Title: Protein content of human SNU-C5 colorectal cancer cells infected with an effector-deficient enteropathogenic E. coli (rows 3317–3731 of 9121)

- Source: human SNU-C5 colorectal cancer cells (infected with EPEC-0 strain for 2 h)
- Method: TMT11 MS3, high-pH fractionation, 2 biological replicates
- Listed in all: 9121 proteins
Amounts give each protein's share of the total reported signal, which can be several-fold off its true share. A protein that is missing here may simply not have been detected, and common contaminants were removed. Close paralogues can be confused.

CFDP1 [Q9UEE9]: 65 ppm; NUP35 [Q8NFH5]: 65 ppm; QRSL1 [Q9H0R6]: 65 ppm; EXOSC2 [Q13868]: 65 ppm; ARAP1 [Q96P48]: 65 ppm; LAMTOR5 [O43504]: 65 ppm; UBE4B [O95155]: 65 ppm; TIMM21 [Q9BVV7]: 65 ppm; rpsF [P02358] from Escherichia coli: 65 ppm; EPHB2 [P29323]: 65 ppm; STIM1 [Q13586]: 65 ppm; RPS6KA5 [O75582]: 65 ppm; ENPP4 [Q9Y6X5]: 65 ppm; DCAF1 [Q9Y4B6]: 65 ppm; XYLB [O75191]: 65 ppm; CHTOP [Q9Y3Y2]: 64 ppm; ELMOD2 [Q8IZ81]: 64 ppm; METTL3 [Q86U44]: 64 ppm; XPC [Q01831]: 64 ppm; PPP6R2 [O75170]: 64 ppm; MSH3 [P20585]: 64 ppm; RALGAPB [Q86X10]: 64 ppm; TNS3 [Q68CZ2]: 64 ppm; PPHLN1 [Q8NEY8]: 64 ppm; TYMP [P19971]: 64 ppm; IFIH1 [Q9BYX4]: 64 ppm; ACAA1 [P09110]: 64 ppm; TMED5 [Q9Y3A6]: 64 ppm; DCTD [P32321]: 64 ppm; BCR [P11274]: 64 ppm.
ZMYND8 [Q9ULU4]: 64 ppm; HMGCL [P35914]: 64 ppm; CTBP2 [P56545]: 64 ppm; RABEPK [Q7Z6M1]: 64 ppm; rpsI [P0A7X3] from Escherichia coli: 64 ppm; SNX4 [O95219]: 64 ppm; HSF1 [Q00613]: 64 ppm; P4HA2 [O15460]: 64 ppm; CIT [O14578]: 64 ppm; ENDOD1 [O94919]: 64 ppm; SUMO3 [P55854]: 64 ppm; RPTOR [Q8N122]: 64 ppm; lon [P0A9M0] from Escherichia coli: 64 ppm; SPAST [Q9UBP0]: 64 ppm; NCOR1 [O75376]: 64 ppm; MECR [Q9BV79]: 64 ppm; NDUFA6 [P56556]: 64 ppm; PHF10 [Q8WUB8]: 64 ppm; WDR45B [Q5MNZ6]: 63 ppm; SMYD2 [Q9NRG4]: 63 ppm; PTPRF [P10586]: 63 ppm; UBAC2 [Q8NBM4]: 63 ppm; POLD3 [Q15054]: 63 ppm; WIPI2 [Q9Y4P8]: 63 ppm; NECAP1 [Q8NC96]: 63 ppm; MIER1 [Q8N108]: 63 ppm; FBXL18 [Q96ME1]: 63 ppm; CNOT2 [Q9NZN8]: 63 ppm; TCEAL4 [Q96EI5]: 63 ppm; OS9 [Q13438]: 63 ppm.
CLMN [Q96JQ2]: 63 ppm; PHLDB2 [Q86SQ0]: 63 ppm; SLC1A4 [P43007]: 63 ppm; hns [P0ACF8] from Escherichia coli: 63 ppm; ftsZ [P0A9A6] from Escherichia coli: 63 ppm; SF3B4 [Q15427]: 63 ppm; HOOK3 [Q86VS8]: 63 ppm; RABGAP1L [Q5R372]: 63 ppm; grcA [P68066] from Escherichia coli: 63 ppm; GALM [Q96C23]: 63 ppm; FKBP11 [Q9NYL4]: 63 ppm; CDCA3 [Q99618]: 63 ppm; ZNF384 [Q8TF68]: 63 ppm; EIF2AK4 [Q9P2K8]: 62 ppm; RIPK2 [O43353]: 62 ppm; rho [P0AG30] from Escherichia coli: 62 ppm; VPS18 [Q9P253]: 62 ppm; aspC [P00509] from Escherichia coli: 62 ppm; CD63 [P08962]: 62 ppm; RIOX1 [Q9H6W3]: 62 ppm; purL [P15254] from Escherichia coli: 62 ppm; C17orf75 [Q9HAS0]: 62 ppm; CTDSPL2 [Q05D32]: 62 ppm; ALDH4A1 [P30038]: 62 ppm; SSR3 [Q9UNL2]: 62 ppm; DNAJB6 [O75190]: 62 ppm; COASY [Q13057]: 62 ppm; DAD1 [P61803]: 62 ppm; FXN [Q16595]: 62 ppm; LLGL1 [Q15334]: 62 ppm.
GADD45GIP1 [Q8TAE8]: 62 ppm; CTBP1 [Q13363]: 62 ppm; DNAJB4 [Q9UDY4]: 62 ppm; NUDCD2 [Q8WVJ2]: 62 ppm; SMAD3 [P84022]: 62 ppm; KIF1C [O43896]: 62 ppm; SLC25A40 [Q8TBP6]: 62 ppm; SOAT1 [P35610]: 62 ppm; IRF3 [Q14653]: 62 ppm; TBC1D22A [Q8WUA7]: 62 ppm; MTX2 [O75431]: 62 ppm; INPP5K [Q9BT40]: 61 ppm; TUBB2A [Q13885]: 61 ppm; ZFPL1 [O95159]: 61 ppm; FHOD1 [Q9Y613]: 61 ppm; TMED8 [Q6PL24]: 61 ppm; ABHD11 [Q8NFV4]: 61 ppm; BLVRB [P30043]: 61 ppm; YIPF3 [Q9GZM5]: 61 ppm; AFF4 [Q9UHB7]: 61 ppm; EXOSC4 [Q9NPD3]: 61 ppm; RBM33 [Q96EV2]: 61 ppm; MCRIP1 [C9JLW8]: 61 ppm; DDX55 [Q8NHQ9]: 61 ppm; PLOD3 [O60568]: 61 ppm; SCO2 [O43819]: 61 ppm; IRGQ [Q8WZA9]: 61 ppm; POLR2I [P36954]: 61 ppm; ATAD3B [Q5T9A4]: 61 ppm; ZDHHC20 [Q5W0Z9]: 61 ppm.
rpmE [P0A7M9] from Escherichia coli: 61 ppm; CCPG1 [Q9ULG6]: 61 ppm; OTULIN [Q96BN8]: 61 ppm; MMUT [P22033]: 61 ppm; CBL [P22681]: 61 ppm; TUBB4B [P68371]: 61 ppm; AP3M1 [Q9Y2T2]: 61 ppm; ZNFX1 [Q9P2E3]: 61 ppm; POLR2D [O15514]: 61 ppm; rpsT [P0A7U7] from Escherichia coli: 61 ppm; IVNS1ABP [Q9Y6Y0]: 61 ppm; PLCG1 [P19174]: 61 ppm; accC [P24182] from Escherichia coli: 61 ppm; ACTR5 [Q9H9F9]: 61 ppm; GGA2 [Q9UJY4]: 61 ppm; SERPINB2 [P05120]: 61 ppm; MRPL4 [Q9BYD3]: 61 ppm; ARPP19 [P56211]: 61 ppm; TIMELESS [Q9UNS1]: 61 ppm; PRKCA [P17252]: 61 ppm; NSD3 [Q9BZ95]: 61 ppm; PHLDB1 [Q86UU1]: 61 ppm; DMAP1 [Q9NPF5]: 61 ppm; TP53BP2 [Q13625]: 61 ppm; NDUFS7 [O75251]: 60 ppm; CASP6 [P55212]: 60 ppm; CMTR2 [Q8IYT2]: 60 ppm; SPC24 [Q8NBT2]: 60 ppm; NDUFS4 [O43181]: 60 ppm; C6orf132 [Q5T0Z8]: 60 ppm.
POMP [Q9Y244]: 60 ppm; TIMM13 [Q9Y5L4]: 60 ppm; LPCAT3 [Q6P1A2]: 60 ppm; DICER1 [Q9UPY3]: 60 ppm; DNAJC21 [Q5F1R6]: 60 ppm; MYCBP [Q99417]: 60 ppm; IKBIP [Q70UQ0]: 60 ppm; NCKIPSD [Q9NZQ3]: 60 ppm; KGD4 [P82909]: 60 ppm; TMEM245 [Q9H330]: 60 ppm; LSM3 [P62310]: 60 ppm; COPZ1 [P61923]: 60 ppm; VPS16 [Q9H269]: 60 ppm; TGFBI [Q15582]: 60 ppm; UBE2Z [Q9H832]: 60 ppm; atpF [P0ABA0] from Escherichia coli: 60 ppm; VILL [O15195]: 60 ppm; TCAF1 [Q9Y4C2]: 60 ppm; PRKRIP1 [Q9H875]: 60 ppm; SERPINB8 [P50452]: 60 ppm; PPP2R1B [P30154]: 60 ppm; ACBD6 [Q9BR61]: 60 ppm; SPAG1 [Q07617]: 60 ppm; TRIM21 [P19474]: 59 ppm; VPS50 [Q96JG6]: 59 ppm; NUDT3 [O95989]: 59 ppm; NOPCHAP1 [Q8N5I9]: 59 ppm; JUNB [P17275]: 59 ppm; MARS2 [Q96GW9]: 59 ppm; acnB [P36683] from Escherichia coli: 59 ppm.
LSM8 [O95777]: 59 ppm; APTX [Q7Z2E3]: 59 ppm; rplO [P02413] from Escherichia coli: 59 ppm; AGR2 [O95994]: 59 ppm; ZNF346 [Q9UL40]: 59 ppm; GET4 [Q7L5D6]: 59 ppm; DDT [P30046]: 59 ppm; TMLHE [Q9NVH6]: 59 ppm; MAP2K4 [P45985]: 59 ppm; RAB11A [P62491]: 59 ppm; CYP20A1 [Q6UW02]: 59 ppm; MOSPD2 [Q8NHP6]: 59 ppm; APOO [Q9BUR5]: 59 ppm; TBC1D9B [Q66K14]: 59 ppm; sucC [P0A836] from Escherichia coli: 59 ppm; DCLK1 [O15075]: 59 ppm; DCTN6 [O00399]: 59 ppm; NOTCH2 [Q04721]: 59 ppm; MIOS [Q9NXC5]: 59 ppm; GSK3A [P49840]: 59 ppm; ANKRD54 [Q6NXT1]: 59 ppm; metG [P00959] from Escherichia coli: 59 ppm; ARK2N [Q96B23]: 59 ppm; FIS1 [Q9Y3D6]: 59 ppm; ZNF706 [Q9Y5V0]: 59 ppm; SEPTIN8 [Q92599]: 59 ppm; deoD [P0ABP8] from Escherichia coli: 59 ppm; MRPL53 [Q96EL3]: 58 ppm; RALB [P11234]: 58 ppm; TAF6 [P49848]: 58 ppm.
GNB2 [P62879]: 58 ppm; THOC7 [Q6I9Y2]: 58 ppm; purD [P15640] from Escherichia coli: 58 ppm; DDX19A [Q9NUU7]: 58 ppm; RNF14 [Q9UBS8]: 58 ppm; DOHH [Q9BU89]: 58 ppm; MOB4 [Q9Y3A3]: 58 ppm; PRSS1 [P07477]: 58 ppm; GMEB2 [Q9UKD1]: 58 ppm; SYPL1 [Q16563]: 58 ppm; ZWINT [O95229]: 58 ppm; ERLIN2 [O94905]: 58 ppm; ATP5F1D [P30049]: 58 ppm; SNRPA [P09012]: 58 ppm; SMAP [O00193]: 58 ppm; UTP3 [Q9NQZ2]: 58 ppm; GLA [P06280]: 58 ppm; EMC7 [Q9NPA0]: 58 ppm; GINS3 [Q9BRX5]: 58 ppm; HAUS2 [Q9NVX0]: 58 ppm; NSMCE2 [Q96MF7]: 58 ppm; KPNA4 [O00629]: 58 ppm; ptsH [P0AA04] from Escherichia coli: 58 ppm; BMP2K [Q9NSY1]: 58 ppm; LRRC42 [Q9Y546]: 58 ppm; RAVER1 [Q8IY67]: 58 ppm; ABRAXAS2 [Q15018]: 58 ppm; PREPL [Q4J6C6]: 58 ppm; rplD [P60723] from Escherichia coli: 58 ppm; TOR1A [O14656]: 58 ppm.
ADPGK [Q9BRR6]: 58 ppm; WDR48 [Q8TAF3]: 58 ppm; ATG9A [Q7Z3C6]: 58 ppm; GTF2H1 [P32780]: 57 ppm; BCL2L13 [Q9BXK5]: 57 ppm; TAX1BP3 [O14907]: 57 ppm; MVB12A [Q96EY5]: 57 ppm; TUBG1 [P23258]: 57 ppm; MYO19 [Q96H55]: 57 ppm; NIPSNAP1 [Q9BPW8]: 57 ppm; SLC5A6 [Q9Y289]: 57 ppm; SLC19A1 [P41440]: 57 ppm; NOL3 [O60936]: 57 ppm; ANKZF1 [Q9H8Y5]: 57 ppm; VMA21 [Q3ZAQ7]: 57 ppm; CCDC186 [Q7Z3E2]: 57 ppm; CTSH [P09668]: 57 ppm; TTF2 [Q9UNY4]: 57 ppm; PNO1 [Q9NRX1]: 57 ppm; rplJ [P0A7J3] from Escherichia coli: 57 ppm; RWDD1 [Q9H446]: 57 ppm; APOBEC3C [Q9NRW3]: 57 ppm; M6PR [P20645]: 57 ppm; MNAT1 [P51948]: 57 ppm; guaB [P0ADG7] from Escherichia coli: 57 ppm; KLF16 [Q9BXK1]: 57 ppm; SLBP [Q14493]: 57 ppm; RPUSD2 [Q8IZ73]: 57 ppm; AMOTL2 [Q9Y2J4]: 57 ppm; MAP7D3 [Q8IWC1]: 57 ppm.
BHLHE40 [O14503]: 56 ppm; HIP1 [O00291]: 56 ppm; USP16 [Q9Y5T5]: 56 ppm; DUSP3 [P51452]: 56 ppm; VKORC1L1 [Q8N0U8]: 56 ppm; GPALPP1 [Q8IXQ4]: 56 ppm; RICTOR [Q6R327]: 56 ppm; MICAL1 [Q8TDZ2]: 56 ppm; ZNF830 [Q96NB3]: 56 ppm; RPS27 [P42677]: 56 ppm; TMEM230 [Q96A57]: 56 ppm; NDUFA7 [O95182]: 56 ppm; CUTA [O60888]: 56 ppm; TIMM8B [Q9Y5J9]: 56 ppm; SCAMP1 [O15126]: 56 ppm; NUF2 [Q9BZD4]: 56 ppm; LYPLAL1 [Q5VWZ2]: 56 ppm; LRCH4 [O75427]: 56 ppm; RALBP1 [Q15311]: 56 ppm; ANKS1A [Q92625]: 56 ppm; TMEM165 [Q9HC07]: 56 ppm; EML2 [O95834]: 56 ppm; MED24 [O75448]: 56 ppm; hldD [P67910] from Escherichia coli: 56 ppm; NFAT5 [O94916]: 56 ppm; NDUFAF1 [Q9Y375]: 56 ppm; SNX27 [Q96L92]: 56 ppm; MICOS13 [Q5XKP0]: 55 ppm; CCDC93 [Q567U6]: 55 ppm; COX7B [P24311]: 55 ppm.
TOM1L1 [O75674]: 55 ppm; RPF1 [Q9H9Y2]: 55 ppm; PGGT1B [P53609]: 55 ppm; FBXO7 [Q9Y3I1]: 55 ppm; EIF4E2 [O60573]: 55 ppm; SELENON [Q9NZV5]: 55 ppm; ZNF330 [Q9Y3S2]: 55 ppm; NSD2 [O96028]: 55 ppm; PHLDA2 [Q53GA4]: 55 ppm; TBC1D24 [Q9ULP9]: 55 ppm; PIGS [Q96S52]: 55 ppm; RASAL2 [Q9UJF2]: 55 ppm; THEM4 [Q5T1C6]: 55 ppm; MCM10 [Q7L590]: 55 ppm; ZNF318 [Q5VUA4]: 55 ppm; PNPLA6 [Q8IY17]: 55 ppm; TRAPPC4 [Q9Y296]: 55 ppm; DNAJA4 [Q8WW22]: 55 ppm; FLYWCH2 [Q96CP2]: 55 ppm; STAMBP [O95630]: 55 ppm; CBLL1 [Q75N03]: 55 ppm; CLCN7 [P51798]: 55 ppm; OTUD6B [Q8N6M0]: 55 ppm; DNAJC15 [Q9Y5T4]: 55 ppm; LIMD1 [Q9UGP4]: 55 ppm; SAR1B [Q9Y6B6]: 55 ppm; AFAP1 [Q8N556]: 55 ppm; UPF3B [Q9BZI7]: 55 ppm; MSI2 [Q96DH6]: 55 ppm; DNAAF10 [Q96MX6]: 55 ppm.
ATP6V1H [Q9UI12]: 55 ppm; MRM1 [Q6IN84]: 55 ppm; ASAP2 [O43150]: 55 ppm; EMC2 [Q15006]: 55 ppm; AFTPH [Q6ULP2]: 54 ppm; purC [P0A7D7] from Escherichia coli: 54 ppm; ARID1B [Q8NFD5]: 54 ppm; MAX [P61244]: 54 ppm; aspS [P21889] from Escherichia coli: 54 ppm; MACROD1 [Q9BQ69]: 54 ppm; ASPSCR1 [Q9BZE9]: 54 ppm; TGFBRAP1 [Q8WUH2]: 54 ppm; RBM45 [Q8IUH3]: 54 ppm; TST [Q16762]: 54 ppm; USP3 [Q9Y6I4]: 54 ppm; RP9 [Q8TA86]: 54 ppm; TOMM22 [Q9NS69]: 54 ppm; MBD3 [O95983]: 54 ppm; ZNHIT6 [Q9NWK9]: 54 ppm; CHMP5 [Q9NZZ3]: 54 ppm; ARFIP2 [P53365]: 54 ppm; CHCHD6 [Q9BRQ6]: 54 ppm; SUMF2 [Q8NBJ7]: 54 ppm; TMCO1 [Q9UM00]: 54 ppm; CGAS [Q8N884]: 54 ppm; TASOR2 [Q5VWN6]: 54 ppm; RGS10 [O43665]: 54 ppm; METTL16 [Q86W50]: 54 ppm; SEC61B [P60468]: 54 ppm; UQCRH [P07919]: 54 ppm.
SP100 [P23497]: 54 ppm; RNF2 [Q99496]: 54 ppm; TNIP1 [Q15025]: 54 ppm; ATP11A [P98196]: 54 ppm; DYNLRB1 [Q9NP97]: 54 ppm; IFIT5 [Q13325]: 54 ppm; MED29 [Q9NX70]: 54 ppm; UBQLN1 [Q9UMX0]: 54 ppm; TDRD3 [Q9H7E2]: 54 ppm; STEEP1 [Q9H5V9]: 54 ppm; ESS2 [Q96DF8]: 54 ppm; DNPH1 [O43598]: 54 ppm; MTA3 [Q9BTC8]: 54 ppm; AREG [P15514]: 54 ppm; ETFDH [Q16134]: 54 ppm; HIF1AN [Q9NWT6]: 54 ppm; RHPN2 [Q8IUC4]: 53 ppm; proS [P16659] from Escherichia coli: 53 ppm; PRPF18 [Q99633]: 53 ppm; NDUFB6 [O95139]: 53 ppm; INTS8 [Q75QN2]: 53 ppm; mgtA [P0ABB8] from Escherichia coli: 53 ppm; DHX57 [Q6P158]: 53 ppm; ERBB2 [P04626]: 53 ppm; GJB3 [O75712]: 53 ppm; CIZ1 [Q9ULV3]: 53 ppm; STK3 [Q13188]: 53 ppm; AACS [Q86V21]: 53 ppm; EIF2B2 [P49770]: 53 ppm; CZIB [Q9NWV4]: 53 ppm.
ANP32E [Q9BTT0]: 53 ppm; CENPB [P07199]: 53 ppm; EXOSC1 [Q9Y3B2]: 53 ppm; SNRPE [P62304]: 53 ppm; MCCC1 [Q96RQ3]: 53 ppm; fbaA [P0AB71] from Escherichia coli: 53 ppm; UQCC2 [Q9BRT2]: 53 ppm; VPS51 [Q9UID3]: 53 ppm; PACSIN3 [Q9UKS6]: 53 ppm; rplN [P0ADY3] from Escherichia coli: 53 ppm; PLXNA1 [Q9UIW2]: 53 ppm; GLE1 [Q53GS7]: 53 ppm; SZRD1 [Q7Z422]: 53 ppm; HMGN3 [Q15651]: 53 ppm; PDPK1 [O15530]: 53 ppm; EXOSC5 [Q9NQT4]: 53 ppm; acpP [P0A6A8] from Escherichia coli: 53 ppm; ARPIN [Q7Z6K5]: 53 ppm; NFU1 [Q9UMS0]: 52 ppm; BABAM1 [Q9NWV8]: 52 ppm; UROD [P06132]: 52 ppm; ATG12 [O94817]: 52 ppm; AGPAT5 [Q9NUQ2]: 52 ppm; COMMD9 [Q9P000]: 52 ppm; CNOT10 [Q9H9A5]: 52 ppm.